Title: Rattus norvegicus Dctn3 – Dynactin 3-like 1 [D4A1B8]

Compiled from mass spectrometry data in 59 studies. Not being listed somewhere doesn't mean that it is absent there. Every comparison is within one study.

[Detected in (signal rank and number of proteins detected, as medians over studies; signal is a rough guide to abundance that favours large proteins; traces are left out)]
• cerebellar white matter | rank 610 of 4900 (1 study)
• spermatids | rank 640 of 4200 (1 study)
• cerebral cortex | rank 640 of 3900 (1 study)
• cerebellum molecular layer | rank 760 of 5100 (1 study)
• spermatocytes | rank 710 of 4300 (1 study)
• oligodendrocyte precursor cells | rank 660 of 3400 (1 study)
• medial prefrontal cortex | rank 810 of 4500 (1 study)
• trigeminal ganglion | rank 940 of 4800 (1 study)
• frontal cortex | rank 1100 of 5800 (2 studies, 770 to 1500)
• INS-1E cells | rank 1500 of 10000 (1 study)
• hippocampus | rank 1100 of 4600 (8 studies, middle half 910 to 1200)
• glomerulus | rank 1200 of 6200 (1 study)
• Sertoli cells | rank 1100 of 4400 (1 study)
• lung | rank 1500 of 7600 (2 studies, 1400 to 1700)
• neocortex | rank 1000 of 3300 (1 study)
• right atrium | rank 1400 of 5700 (1 study)
• heart | rank 1400 of 5400 (4 studies, 1200 to 1600)
• left atrium | rank 1500 of 5600 (1 study)
• testis | rank 1600 of 5600 (1 study)
• kidney | rank 1800 of 7300 (3 studies, 810 to 2000)
• cortical neurons | rank 1200 of 3300 (2 studies, 650 to 1800)
• kidney tubules | rank 1700 of 5900 (1 study)
• nucleus accumbens | rank 1700 of 5900 (2 studies, 1100 to 2300)
• RCS cells | rank 1300 of 3400 (1 study)
• skeletal muscle | rank 1400 of 3400 (1 study)
• heart left ventricle | rank 1400 of 3400 (3 studies, 930 to 1500)
• PC12 cells | rank 1500 of 3700 (2 studies, 980 to 2000)
• primitive heart tube | rank 2000 of 7100 (1 study)
• visual cortex | rank 1100 of 1900 (1 study)
• right ventricle | rank 1900 of 5300 (1 study)
• brain | rank 1600 of 3600 (4 studies, 900 to 1800)
• medial amygdala | rank 1800 of 4500 (1 study)
• heart primordium | rank 2300 of 7200 (1 study)
• left ventricle | rank 2000 of 5400 (1 study)
• bone marrow mesenchymal stromal cells | rank 2400 of 7300 (1 study)
• neurointermediate lobe of pituitary | rank 2400 of 7400 (2 studies, 1500 to 3300)
• cardiomyocytes | rank 1800 of 4000 (3 studies, 1100 to 3000)
• astrocytes | rank 1900 of 3700 (1 study)
• spinal cord | rank 2800 of 7100 (1 study)
• prostate | rank 2200 of 3900 (1 study)
• R28 cells | rank 2400 of 4200 (1 study)
• liver | rank 2400 of 3900 (4 studies, 1200 to 2600)
• INS-1 cells | rank 3100 of 5000 (1 study)
• cultured neuronal cells | rank 4400 of 6300 (1 study)

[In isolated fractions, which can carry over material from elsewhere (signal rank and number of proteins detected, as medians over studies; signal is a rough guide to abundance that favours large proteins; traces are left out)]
• brain, synaptic vesicles | rank 510 of 3200 (1 study)
• INS-1E cells, cytoplasm | rank 800 of 6800 (1 study)
• frontal cortex, synaptosomes | rank 1500 of 6700 (1 study)
• INS-1E cells, nucleus | rank 1900 of 9300 (1 study)

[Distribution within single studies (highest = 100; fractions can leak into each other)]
• fractions of INS-1E cells: cytoplasm 100, whole 35, nucleus 30, membranes 7

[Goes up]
• thapsigargin 200 nM (24 h) vs untreated, in rat INS-1E insulinoma cells: 2.4-fold (n=2)
• 3 days of differentiation vs undifferentiated myoblasts, in membrane-enriched fraction of rat L6 myoblast cell line differentiated into myotubes: 2-fold (n=3)
• 7-day myotubes vs undifferentiated myoblasts, in membrane-enriched fraction of rat L6 myoblast cell line differentiated into myotubes: 2.6-fold (n=3)

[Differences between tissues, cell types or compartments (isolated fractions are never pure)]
• cytoplasm vs total lysate, in Rattus norvegicus INS-1E cells: 2.2-fold higher (n=3)
• membrane fraction vs total lysate, in Rattus norvegicus INS-1E cells: 5.6-fold lower (n=3)
• right atrium vs right ventricle, in heart tissue of rats: 1.7-fold higher (n=3)
• leg muscle vs kidney, in Rattus norvegicus: 1.5-fold higher (n=4)